== Felis catus FERM domain-containing protein (EPB41L2) [A0ABI7X4X9] ==

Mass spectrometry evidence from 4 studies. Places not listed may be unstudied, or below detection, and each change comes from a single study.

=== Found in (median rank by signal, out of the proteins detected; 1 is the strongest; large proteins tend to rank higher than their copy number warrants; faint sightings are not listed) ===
brain | rank 430 of 1300 (1 study)
skeletal muscle | rank 610 of 2100 (1 study)
oocytes | rank 820 of 3200 (1 study)
renal cortex | rank 790 of 2600 (1 study)
renal medulla | rank 780 of 2400 (1 study)
connective tissue | rank 920 of 1800 (1 study)